PP_4921 (Transporter, NCS1 nucleoside transporter family) in Pseudomonas putida

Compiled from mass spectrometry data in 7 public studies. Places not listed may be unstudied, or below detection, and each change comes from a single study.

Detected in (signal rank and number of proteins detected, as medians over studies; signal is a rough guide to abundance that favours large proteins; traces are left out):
- cultured cells  rank 1400 of 2100 (5 studies, 930 to 2200)

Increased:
- Pseudomonas putida KT2440 wild-type strain cultures; acetate vs glucose as carbon source: 3.5x (n=3)

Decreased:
- Pseudomonas putida KT2440 engineered strain 2595; 48 h vs 8 h in tubes: quantified only in tube 8 h (n=3)